Title: Bordetella pertussis BP1746 Peptidoglycan-binding protein

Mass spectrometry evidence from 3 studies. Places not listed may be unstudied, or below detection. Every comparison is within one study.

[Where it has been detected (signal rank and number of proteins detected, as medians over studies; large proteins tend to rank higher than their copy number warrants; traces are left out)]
  cultured cells: no. 580 of 1400 (3 studies, 450 to 850)

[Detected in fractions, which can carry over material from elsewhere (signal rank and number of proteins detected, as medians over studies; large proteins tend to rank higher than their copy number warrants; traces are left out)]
  cultured cells, culture medium: no. 120 of 710 (1 study)

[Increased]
  Bordetella pertussis Tohama I cultured in Steiner-Scholte medium | hfq deletion vs wild type, both in iron-replete medium | 1.6× (n=4)